# PE 18:1_22:4

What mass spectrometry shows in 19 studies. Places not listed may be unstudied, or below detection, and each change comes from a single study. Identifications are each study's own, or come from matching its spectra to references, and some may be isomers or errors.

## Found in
• MDA-MB-231 cells (Homo sapiens) — 2 studies
• PANC-1 cells (Homo sapiens) — 2 studies
• bone marrow-derived macrophages (Mus musculus) — 2 studies
• iPSC-derived cardiomyocytes (Homo sapiens) — 1 study
• tongue (Homo sapiens) — 1 study
• blood plasma (Homo sapiens) — 1 study
• subcutaneous adipose tissue (Homo sapiens) — 1 study
• visceral adipose tissue (Homo sapiens) — 1 study
• U2OS cells (Homo sapiens) — 1 study
• MCF-7 cells (Homo sapiens) — 1 study
• T-47D cells (Homo sapiens) — 1 study
• A549 cells (Homo sapiens) — 1 study
• MIA PaCa-2 cells (Homo sapiens) — 1 study
• small intestine (Mus musculus) — 1 study
• basal ganglia (Mus musculus) — 1 study
• cerebellum (Mus musculus) — 1 study
• cerebral cortex (Mus musculus) — 1 study
• hippocampus (Mus musculus) — 1 study
• hypothalamus (Mus musculus) — 1 study
• medulla (Mus musculus) — 1 study
• midbrain (Mus musculus) — 1 study
• olfactory bulb (Mus musculus) — 1 study
• pons (Mus musculus) — 1 study
• thalamus (Mus musculus) — 1 study
• liver (Mus musculus) — 1 study
• embryonic fibroblasts (Mus musculus) — 1 study
• KPC cells (Mus musculus) — 1 study
• tumor allograft (Mus musculus) — 1 study
• spleen (Myotis lucifugus) — 1 study
• spleen (Myotis lucifugus with Pseudogymnoascus destructans) — 1 study
• white adipose tissue (Myotis lucifugus) — 1 study

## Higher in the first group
• TLR2 ligand (48 h) vs untreated — bone marrow-derived macrophages from male C57BL/6J mice — 1.9× (n=4)
• TLR7 ligand (48 h) vs untreated — bone marrow-derived macrophages from male C57BL/6J mice — 2× (n=4)
• TLR9 ligand (48 h) vs untreated — bone marrow-derived macrophages from male C57BL/6J mice — 2.3× (n=4)
• TLR3 ligand (48 h) vs no ligand, both preloaded with acetylated LDL — bone marrow-derived macrophages from male C57BL/6J mice — 1.7× (n=4); this study has 2 more such comparisons
• TLR7 ligand (24 h) vs untreated — bone marrow-derived macrophages differentiated in culture from C57BL/6J mice — 1.6× (n=4)
• TLR2 ligand (48 h) vs untreated — bone marrow-derived macrophages differentiated in culture from C57BL/6J mice — 1.7× (n=4)
• TLR4 ligand (48 h) vs untreated — bone marrow-derived macrophages differentiated in culture from C57BL/6J mice — 1.5× (n=4)
• TLR7 ligand (48 h) vs untreated — bone marrow-derived macrophages differentiated in culture from C57BL/6J mice — 1.9× (n=4)
• TLR9 ligand (48 h) vs untreated — bone marrow-derived macrophages differentiated in culture from C57BL/6J mice — 1.8× (n=4)
• TLR2 ligand (48 h) vs untreated, wild type — bone marrow-derived macrophages from C57BL/6J mice — 1.6× (n=4)
• TLR2 ligand (48 h) vs untreated, TRIF knockout — bone marrow-derived macrophages from C57BL/6J mice — 1.7× (n=4)
• TLR3 ligand (48 h) vs untreated, TRIF knockout — bone marrow-derived macrophages from C57BL/6J mice — 1.7× (n=4)
• TLR2 ligand (48 h) vs untreated — bone marrow-derived macrophages from C57BL/6J mice — 1.6× (n=4)
• TLR4 ligand (48 h) vs untreated — bone marrow-derived macrophages from C57BL/6J mice — 1.8× (n=4)
• TLR9 ligand (48 h) vs untreated — bone marrow-derived macrophages from C57BL/6J mice — 1.5× (n=4)
• interferon-gamma vs untreated — bone marrow-derived macrophages from C57BL/6J mice, wild-type — 1.7× (n=4)
• TLR4 ligand plus interferon-gamma vs untreated — bone marrow-derived macrophages from C57BL/6J mice, wild-type — 1.7× (n=4)
• interferon-gamma vs untreated, in IFNAR knockout cells — bone marrow-derived macrophages from C57BL/6J mice, IFNAR knockout — 2.2× (n=4)
• LPS plus IFNγ vs untreated — bone marrow-derived macrophages from mice — 2.8× (n=4)
• chronic 10% CCl4 vs olive oil control — liver of adult male mice — 1.9× (n=6)
• acute 1% CCl4 vs olive oil control — liver of adult male mice — 1.6× (n=6)
• palbociclib (200 nM, 7 days) vs DMSO — human T-47D breast cancer cells — 1.7× (n=4)
• giredestrant plus palbociclib (7 days) vs DMSO — human T-47D breast cancer cells — 1.6× (n=4)
• oral squamous cell carcinoma vs healthy contralateral tongue tissue — tongue epithelial tissue of oral cancer patients — 2.6× (n=10)

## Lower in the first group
• 16 weeks vs 3 weeks old — cerebellum of male and female C57BL/6NCrl mice — 4.1× (n=16)
• giredestrant (14 days) vs DMSO — human MCF-7 breast cancer cells — 1.8× (n=4)
• giredestrant (1 nM, 7 days) vs DMSO — human MCF-7 breast cancer cells — 1.6× (n=4)
• giredestrant plus palbociclib (7 days) vs DMSO — human MCF-7 breast cancer cells — 1.6× (n=4)